nol-16 – Nucleolar protein 16, Caenorhabditis elegans

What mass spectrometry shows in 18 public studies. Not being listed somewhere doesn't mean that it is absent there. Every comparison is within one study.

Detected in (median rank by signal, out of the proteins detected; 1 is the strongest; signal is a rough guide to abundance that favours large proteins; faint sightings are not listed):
gonad — #840 of 2500 (1 study)
whole body — #2000 of 5200 (6 studies, 1700 to 2300)
L4 larva — #2200 of 6000 (1 study)
whole animal — #2100 of 5000 (3 studies, 2000 to 2400)
whole organism — #2200 of 4500 (5 studies, 1600 to 2800)
young adult — #2800 of 5200 (2 studies, 2700 to 2900)

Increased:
ncl-1 RNAi vs control RNAi at adult day 2, in whole adult Caenorhabditis elegans worms fed E. coli HT115: 1.5× (n=5)
ncl-1 RNAi vs control RNAi at adult day 6, in whole adult Caenorhabditis elegans worms fed E. coli HT115: 2.3× (n=5)
ncl-1 RNAi vs control RNAi at adult day 12, in whole adult Caenorhabditis elegans worms fed E. coli HT115: 3× (n=5)

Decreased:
day 6 vs day 0, wild type, in insoluble protein aggregates from Caenorhabditis elegans: 1.6× (n=3)
daf-2(e1370) vs wild type, both at day 15 of adulthood, in whole adult C. elegans worms: 2.7× (n=4)
tif-1A RNAi vs control RNAi at adult day 12, in whole adult Caenorhabditis elegans worms fed E. coli HT115: 2.3× (n=5)

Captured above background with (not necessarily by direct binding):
UV-crosslinked vs non-crosslinked oligo(dT) capture, wild type, in oligo(dT) pull-downs from young adult wild-type Caenorhabditis elegans worms: 11× (n=2)
UV-crosslinked vs non-crosslinked oligo(dT) capture, vhl-1(ok161) mutant, in oligo(dT) pull-downs from young adult vhl-1(ok161) mutant Caenorhabditis elegans worms: 12× (n=2)

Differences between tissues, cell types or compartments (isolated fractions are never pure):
gonad vs intestine, single-worm tissue, in Caenorhabditis elegans: quantified only in gonad, 1 worm (n=6)
gonad vs intestine, tissue pooled from five worms, in Caenorhabditis elegans: 6.8× higher (n=4)
gonad vs intestine, in Caenorhabditis elegans: 13× higher (n=3)